## Bos taurus Calcium-binding protein 39 (CAB39)

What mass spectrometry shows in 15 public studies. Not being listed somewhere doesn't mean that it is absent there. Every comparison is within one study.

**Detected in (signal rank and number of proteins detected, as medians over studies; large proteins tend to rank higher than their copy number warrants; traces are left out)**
• rumen epithelium [#790 of 3000 (1 study)]
• kidney [#1200 of 5200 (1 study)]
• submandibular gland [#930 of 3100 (1 study)]
• granulosa cells [#1100 of 4100 (1 study)]
• soft palate epithelial cells (Bos taurus with Foot-and-mouth disease virus) [#930 of 2400 (1 study)]
• anterior pituitary [#1300 of 3800 (1 study)]
• milk somatic cells [#880 of 1500 (1 study)]
• vitreous humor [#800 of 1200 (1 study)]
• peripheral blood lymphocytes [#1000 of 1900 (1 study)]
• arcuate nucleus [#1600 of 4300 (1 study)]
• testis [#2200 of 4400 (1 study)]
• myoblasts [#2500 of 4800 (1 study)]

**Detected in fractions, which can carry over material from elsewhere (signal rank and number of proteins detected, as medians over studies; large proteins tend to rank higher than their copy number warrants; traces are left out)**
• seminal plasma, extracellular vesicles [#450 of 1800 (1 study)]
• uterine fluid, extracellular vesicles [#560 of 2100 (1 study)]

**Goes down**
• small extracellular vesicles isolated by ultracentrifugation from foetal bovine serum; heat inactivation after EV depletion vs heat inactivation before EV depletion: 2.1-fold (n=3)